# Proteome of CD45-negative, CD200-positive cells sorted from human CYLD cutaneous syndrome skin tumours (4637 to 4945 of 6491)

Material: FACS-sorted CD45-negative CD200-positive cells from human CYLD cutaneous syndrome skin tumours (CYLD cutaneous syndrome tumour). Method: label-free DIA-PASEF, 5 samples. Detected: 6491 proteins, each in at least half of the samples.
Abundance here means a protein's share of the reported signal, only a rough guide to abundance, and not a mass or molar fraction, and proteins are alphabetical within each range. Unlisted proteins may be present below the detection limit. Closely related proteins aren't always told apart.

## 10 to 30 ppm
- ABCD1 (ATP-binding cassette sub-family D member 1)
- ABT1 (Activator of basal transcription 1)
- ACBD3 (Golgi resident protein GCP60)
- ACD (Adrenocortical dysplasia protein homolog)
- ACSL1 (Long-chain-fatty-acid--CoA ligase 1)
- ACSM3 (Acyl-coenzyme A synthetase ACSM3, mitochondrial)
- AFF4 (AF4/FMR2 family member 4)
- ALDH3A1 (Aldehyde dehydrogenase, dimeric NADP-preferring)
- ALG11 (GDP-Man:Man(3)GlcNAc(2)-PP-Dol alpha-1,2-mannosyltransferase)
- ANAPC4 (Anaphase-promoting complex subunit 4)
- ANGPTL2 (Angiopoietin-related protein 2)
- ANKLE2 (Ankyrin repeat and LEM domain-containing protein 2)
- ANKRD13A (Ankyrin repeat domain-containing protein 13A)
- ANKRD17 (Ankyrin repeat domain-containing protein 17)
- ARAF (Serine/threonine-protein kinase A-Raf)
- ARAP1 (Arf-GAP with Rho-GAP domain, ANK repeat and PH domain-containing protein 1)
- ARHGAP35 (Rho GTPase-activating protein 35)
- ARHGAP5 (Rho GTPase-activating protein 5)
- ARID5B (AT-rich interactive domain-containing protein 5B)
- ARK2N (Protein ARK2N)
- ARSB (Arylsulfatase B)
- ASPSCR1 (Tether containing UBX domain for GLUT4)
- ATAT1 (Alpha-tubulin N-acetyltransferase 1)
- ATF7 (Cyclic AMP-dependent transcription factor ATF-7)
- ATG7 (Ubiquitin-like modifier-activating enzyme ATG7)
- ATXN2 (Ataxin-2)
- B9D1 (B9 domain-containing protein 1)
- BANP (Protein BANP)
- BBS7 (BBSome complex member BBS7)
- BCAP29 (B-cell receptor-associated protein 29)
- BCAS3 (BCAS3 microtubule associated cell migration factor)
- BCCIP (BRCA2 and CDKN1A-interacting protein)
- BCL9L (B-cell CLL/lymphoma 9-like protein)
- BCLAF3 (BCLAF1 and THRAP3 family member 3)
- BCR (Breakpoint cluster region protein)
- BIRC2 (Baculoviral IAP repeat-containing protein 2)
- BLOC1S3 (Biogenesis of lysosome-related organelles complex 1 subunit 3)
- BMP7 (Bone morphogenetic protein 7)
- BRD7 (Bromodomain-containing protein 7)
- C19orf47 (Uncharacterized protein C19orf47)
- CAMSAP3 (Calmodulin-regulated spectrin-associated protein 3)
- CAPN5 (Calpain-5)
- CASP14 (Caspase-14)
- CBLL1 (E3 ubiquitin-protein ligase Hakai)
- CCDC71L (Coiled-coil domain-containing protein 71L)
- CCNL1 (Cyclin-L1)
- CCZ1B/CCZ1 (Vacuolar fusion protein CCZ1 homolog B)
- CD81 (CD81 antigen)
- CDCP1 (CUB domain-containing protein 1)
- CDKN2A (Cyclin-dependent kinase inhibitor 2A)
- CEP78 (Centrosomal protein of 78 kDa)
- CETN3 (Centrin-3)
- CHMP4C (Charged multivesicular body protein 4c)
- CHPF2 (Chondroitin sulfate glucuronyltransferase)
- CIAO3 (Cytosolic iron-sulfur assembly component 3)
- CISD3 (CDGSH iron-sulfur domain-containing protein 3, mitochondrial)
- COG1 (Conserved oligomeric Golgi complex subunit 1)
- COL1A1 (Collagen alpha-1(I) chain)
- COL9A2 (Collagen alpha-2(IX) chain)
- COLEC12 (Collectin-12)
- CPE (Carboxypeptidase E)
- CTDNEP1 (CTD nuclear envelope phosphatase 1)
- CTPS1 (CTP synthase 1)
- DCP1B (mRNA-decapping enzyme 1B)
- DDX49 (Probable ATP-dependent RNA helicase DDX49)
- DDX55 (ATP-dependent RNA helicase DDX55)
- DERPC (Decreased expression in renal and prostate cancer protein)
- DHX33 (ATP-dependent RNA helicase DHX33)
- DIP2B (Disco-interacting protein 2 homolog B)
- DIPK2A (Divergent protein kinase domain 2A)
- DLGAP4 (Disks large-associated protein 4)
- DNMT3A (DNA (cytosine-5)-methyltransferase 3A)
- DPH1 (2-(3-amino-3-carboxypropyl)histidine synthase subunit 1)
- DYNC2H1 (Cytoplasmic dynein 2 heavy chain 1)
- DYNLT1 (Dynein light chain Tctex-type 1)
- EIF4E2 (Eukaryotic translation initiation factor 4E type 2)
- EIF4ENIF1 (Eukaryotic translation initiation factor 4E transporter)
- ELP2 (Elongator complex protein 2)
- EPB41L5 (Band 4.1-like protein 5)
- EPHB2 (Ephrin type-B receptor 2)
- EPN1 (Epsin-1)
- ERO1B/ERO1A (ERO1-like protein beta)
- F8A1 (40-kDa huntingtin-associated protein)
- FAM136A (Protein FAM136A)
- FBH1 (F-box DNA helicase 1)
- FBRS (Probable fibrosin-1)
- FBXO2 (F-box only protein 2)
- FBXO28 (F-box only protein 28)
- FBXO3 (F-box only protein 3)
- FBXW9 (F-box/WD repeat-containing protein 9)
- FGF2 (Fibroblast growth factor 2)
- FGG (Fibrinogen gamma chain)
- FHIP2A (FHF complex subunit HOOK interacting protein 2A)
- FLYWCH2 (FLYWCH family member 2)
- FMNL2 (Formin-like protein 2)
- FNBP4 (Formin-binding protein 4)
- FRMD4A (FERM domain-containing protein 4A)
- GALE (UDP-glucose 4-epimerase)
- GANC (Neutral alpha-glucosidase C)
- GGA1 (ADP-ribosylation factor-binding protein GGA1)
- GGPS1 (Geranylgeranyl pyrophosphate synthase)
- GNAI1 (Guanine nucleotide-binding protein G(i) subunit alpha-1)
- GPD1 (Glycerol-3-phosphate dehydrogenase [NAD(+)], cytoplasmic)
- GSK3A (Glycogen synthase kinase-3 alpha)
- HDDC3 (Guanosine-3',5'-bis(diphosphate) 3'-pyrophosphohydrolase MESH1)
- HLCS (Biotin--protein ligase)
- HMGXB4 (HMG domain-containing protein 4)
- HOOK1 (Protein Hook homolog 1)
- HSCB (Iron-sulfur cluster co-chaperone protein HscB)
- IFT70A (Intraflagellar transport protein 70A)
- IGF1R (Insulin-like growth factor 1 receptor)
- IRX5/IRX4/IRX3/… (Iroquois-class homeodomain protein IRX-5)
- ITGB5 (Integrin beta-5)
- ITSN2 (Intersectin-2)
- KAZN (Kazrin)
- KCMF1 (E3 ubiquitin-protein ligase KCMF1)
- KIF3B (Kinesin-like protein KIF3B)
- KIFAP3 (Kinesin-associated protein 3)
- KLC3 (Kinesin light chain 3)
- KREMEN2 (Kremen protein 2)
- KRT80 (Keratin, type II cytoskeletal 80)
- KYAT1 (Kynurenine--oxoglutarate transaminase 1)
- LACTB2 (Endoribonuclease LACTB2)
- LAMC2 (Laminin subunit gamma-2)
- LARGE2 (Xylosyl- and glucuronyltransferase LARGE2)
- LIN54 (Protein lin-54 homolog)
- LLGL2 (LLGL scribble cell polarity complex component 2)
- LRCH3 (DISP complex protein LRCH3)
- LSR (Lipolysis-stimulated lipoprotein receptor)
- MAEA (E3 ubiquitin-protein transferase MAEA)
- MALT1 (Mucosa-associated lymphoid tissue lymphoma translocation protein 1)
- MAN2A2 (Alpha-mannosidase 2x)
- MAP1LC3B2/MAP1LC3B (Microtubule-associated protein 1 light chain 3 beta 2)
- MAP2K3 (Dual specificity mitogen-activated protein kinase kinase 3)
- MAP2K6 (Dual specificity mitogen-activated protein kinase kinase 6)
- MBTPS1 (Membrane-bound transcription factor site-1 protease)
- MED18 (Mediator of RNA polymerase II transcription subunit 18)
- MED25 (Mediator of RNA polymerase II transcription subunit 25)
- MED6 (Mediator of RNA polymerase II transcription subunit 6)
- MEF2D (Myocyte-specific enhancer factor 2D)
- METTL9 (Protein-L-histidine N-pros-methyltransferase)
- MFSD6 (Major facilitator superfamily domain-containing protein 6)
- MGAT1 (Alpha-1,3-mannosyl-glycoprotein 2-beta-N-acetylglucosaminyltransferase)
- MICAL1 ([F-actin]-monooxygenase MICAL1)
- MICU2 (Calcium uptake protein 2, mitochondrial)
- MIX23 (Protein MIX23)
- MKRN2 (E3 ubiquitin-protein ligase makorin-2)
- MMTAG2 (Multiple myeloma tumor-associated protein 2)
- MORF4L1 (Mortality factor 4-like protein 1)
- MPP1 (55 kDa erythrocyte membrane protein)
- MRAS (Ras-related protein M-Ras)
- MRPS21 (Small ribosomal subunit protein bS21m)
- MRPS6 (Small ribosomal subunit protein bS6m)
- MTMR9 (Myotubularin-related protein 9)
- MTNAP1 (Mitochondrial nucleoid-associated protein 1)
- MVD (Diphosphomevalonate decarboxylase)
- MYD88 (Myeloid differentiation primary response protein MyD88)
- MYO9B (Unconventional myosin-IXb)
- NAA30 (N-alpha-acetyltransferase 30)
- NAAA (N-acylethanolamine-hydrolyzing acid amidase)
- NACC1 (Nucleus accumbens-associated protein 1)
- NEDD1 (Protein NEDD1)
- NEPRO (Nucleolus and neural progenitor protein)
- NFAT5 (Nuclear factor of activated T-cells 5)
- NIP7 (60S ribosome subunit biogenesis protein NIP7 homolog)
- NLE1 (Notchless protein homolog 1)
- NR2C2AP (Nuclear receptor 2C2-associated protein)
- NRBP1 (Nuclear receptor-binding protein)
- NSMCE2 (E3 SUMO-protein ligase NSE2)
- NSUN5 (28S rRNA (cytosine-C(5))-methyltransferase)
- NT5C2 (Cytosolic purine 5'-nucleotidase)
- NTRK2 (BDNF/NT-3 growth factors receptor)
- NUDCD3 (NudC domain-containing protein 3)
- NUDT12 (NAD-capped RNA hydrolase NUDT12)
- NUDT4 (Diphosphoinositol polyphosphate phosphohydrolase 2)
- NUDT6 (Nucleoside diphosphate-linked moiety X motif 6)
- OMA1 (Metalloendopeptidase OMA1, mitochondrial)
- OTUD7B (OTU domain-containing protein 7B)
- P2RX4 (P2X purinoceptor 4)
- PALS1 (Protein PALS1)
- PARD3B (Partitioning defective 3 homolog B)
- PDSS2 (All trans-polyprenyl-diphosphate synthase PDSS2)
- PDZRN3 (E3 ubiquitin-protein ligase PDZRN3)
- PEX3 (Peroxisomal biogenesis factor 3)
- PHLDA1 (Pleckstrin homology-like domain family A member 1)
- PIEZO1 (Piezo-type mechanosensitive ion channel component 1)
- PIGU (GPI-anchor transamidase component PIGU)
- PIK3C2A (Phosphatidylinositol 4-phosphate 3-kinase C2 domain-containing subunit alpha)
- PIK3R1 (Phosphatidylinositol 3-kinase regulatory subunit alpha)
- PLA2G4A (Cytosolic phospholipase A2)
- PLA2G6 (85/88 kDa calcium-independent phospholipase A2)
- PLEKHA4 (Pleckstrin homology domain-containing family A member 4)
- PLTP (Phospholipid transfer protein)
- PNMA8A (Paraneoplastic antigen-like protein 8A)
- POLR2M (DNA-directed RNA polymerase II subunit GRINL1A)
- POMGNT1 (Protein O-linked-mannose beta-1,2-N-acetylglucosaminyltransferase 1)
- POP7 (Ribonuclease P protein subunit p20)
- POSTN (Periostin)
- PPP2R2D (Serine/threonine-protein phosphatase 2A 55 kDa regulatory subunit B delta isoform)
- PPP2R5E (Serine/threonine-protein phosphatase 2A 56 kDa regulatory subunit epsilon isoform)
- PRKCI (Protein kinase C iota type)
- PRMT2 (Protein arginine N-methyltransferase 2)
- PRODH (Proline dehydrogenase 1, mitochondrial)
- PRRX1 (Paired mesoderm homeobox protein 1)
- PRUNE1 (Exopolyphosphatase PRUNE1)
- PTPRZ1 (Receptor-type tyrosine-protein phosphatase zeta)
- PXN (Paxillin)
- QSOX2 (Sulfhydryl oxidase 2)
- RABEP2 (Rab GTPase-binding effector protein 2)
- RANBP9 (Ran-binding protein 9)
- RAPH1 (Ras-associated and pleckstrin homology domains-containing protein 1)
- RBBP6 (E3 ubiquitin-protein ligase RBBP6)
- RBM38 (RNA-binding protein 38)
- RBM45 (RNA-binding protein 45)
- RECQL5 (ATP-dependent DNA helicase Q5)
- REPS2 (RalBP1-associated Eps domain-containing protein 2)
- RERE (Arginine-glutamic acid dipeptide repeats protein)
- RETREG2 (Reticulophagy regulator 2)
- RGL2 (Ral guanine nucleotide dissociation stimulator-like 2)
- RGS12 (Regulator of G-protein signaling 12)
- RILPL1 (RILP-like protein 1)
- RMND5A (E3 ubiquitin-protein transferase RMND5A)
- RNASEH2A (Ribonuclease H2 subunit A)
- RNF169 (E3 ubiquitin-protein ligase RNF169)
- RRM1 (Ribonucleoside-diphosphate reductase large subunit)
- RSBN1L (Lysine-specific demethylase RSBN1L)
- S100A9 (Protein S100-A9)
- SAMD4B (Protein Smaug homolog 2)
- SARAF (Store-operated calcium entry-associated regulatory factor)
- SBF2 (Myotubularin-related protein 13)
- SDCBP (Syntenin-1)
- SETD2 (Histone-lysine N-methyltransferase SETD2)
- SETX (Probable helicase senataxin)
- SFXN4 (Sideroflexin-4)
- SHC1 (SHC-transforming protein 1)
- SHOC2 (Leucine-rich repeat protein SHOC-2)
- SHTN1 (Shootin-1)
- SIPA1L3 (Signal-induced proliferation-associated 1-like protein 3)
- SLC25A32 (Solute carrier family 25 member 32)
- SLC25A35 (Solute carrier family 25 member 35)
- SLC39A11 (Zinc transporter ZIP11)
- SLU7 (Pre-mRNA-splicing factor SLU7)
- SMAP (Small acidic protein)
- SMAP2 (Stromal membrane-associated protein 2)
- SMG9 (Nonsense-mediated mRNA decay factor SMG9)
- SMYD5 (Protein-lysine N-trimethyltransferase SMYD5)
- SNF8 (Vacuolar-sorting protein SNF8)
- SNX33 (Sorting nexin-33)
- SORL1 (Sortilin-related receptor)
- SOS1 (Son of sevenless homolog 1)
- SPART (Spartin)
- SPHK1 (Sphingosine kinase 1)
- SPRYD7 (SPRY domain-containing protein 7)
- SRSF8 (Serine/arginine-rich splicing factor 8)
- STAP2 (Signal-transducing adaptor protein 2)
- STIM2 (Stromal interaction molecule 2)
- SUFU (Suppressor of fused homolog)
- SUPT3H (Transcription initiation protein SPT3 homolog)
- TANC2 (Protein TANC2)
- TBCD (Tubulin-specific chaperone D)
- TBX3 (T-box transcription factor TBX3)
- TCF25 (Ribosome quality control complex subunit TCF25)
- TCTN3 (Tectonic-3)
- TDP1 (Tyrosyl-DNA phosphodiesterase 1)
- TGM1 (Protein-glutamine gamma-glutamyltransferase K)
- TIMMDC1 (Complex I assembly factor TIMMDC1, mitochondrial)
- TLCD3A (TLC domain-containing protein 3A)
- TLE5 (TLE family member 5)
- TMEM35B (Transmembrane protein 35B)
- TMOD1 (Tropomodulin-1)
- TRIM24 (Transcription intermediary factor 1-alpha)
- TRIM26 (Tripartite motif-containing protein 26)
- TRIM27 (Zinc finger protein RFP)
- TRIP4 (Activating signal cointegrator 1)
- TRIQK (Triple QxxK/R motif-containing protein)
- TRMT6 (tRNA (adenine(58)-N(1))-methyltransferase non-catalytic subunit TRM6)
- TSC22D4 (TSC22 domain family protein 4)
- TSEN34 (tRNA-splicing endonuclease subunit Sen34)
- TTC28 (Tetratricopeptide repeat protein 28)
- TTC5 (Tetratricopeptide repeat protein 5)
- UBE3C (Ubiquitin-protein ligase E3C)
- UBL7 (Ubiquitin-like protein 7)
- UBQLN1 (Ubiquilin-1)
- USP11 (Ubiquitin carboxyl-terminal hydrolase 11)
- USP16 (Ubiquitin carboxyl-terminal hydrolase 16)
- VARS2 (Valine--tRNA ligase, mitochondrial)
- VAV1 (Proto-oncogene vav)
- VPS26B (Vacuolar protein sorting-associated protein 26B)
- VPS26C (Vacuolar protein sorting-associated protein 26C)
- VPS33B (Vacuolar protein sorting-associated protein 33B)
- VPS41 (Vacuolar protein sorting-associated protein 41 homolog)
- WDR89 (WD repeat-containing protein 89)
- XIAP (E3 ubiquitin-protein ligase XIAP)
- XPA (DNA repair protein complementing XP-A cells)
- XXYLT1 (Xyloside xylosyltransferase 1)
- XYLT2 (Xylosyltransferase 2)
- ZC3H7B (Zinc finger CCCH domain-containing protein 7B)
- ZDHHC17 (Palmitoyltransferase ZDHHC17)
- ZDHHC3 (Palmitoyltransferase ZDHHC3)
- ZFP62 (Zinc finger protein 62 homolog)
- ZGPAT (Zinc finger CCCH-type with G patch domain-containing protein)
- ZKSCAN8 (Zinc finger protein with KRAB and SCAN domains 8)
- ZNF146 (Zinc finger protein OZF)
- ZNF318 (Zinc finger protein 318)
- ZNF358 (Zinc finger protein 358)
- ZNF865 (Zinc finger protein 865)
- ZNHIT2 (Zinc finger HIT domain-containing protein 2)
- ZW10 (Centromere/kinetochore protein zw10 homolog)
- ZZEF1 (Zinc finger ZZ-type and EF-hand domain-containing protein 1)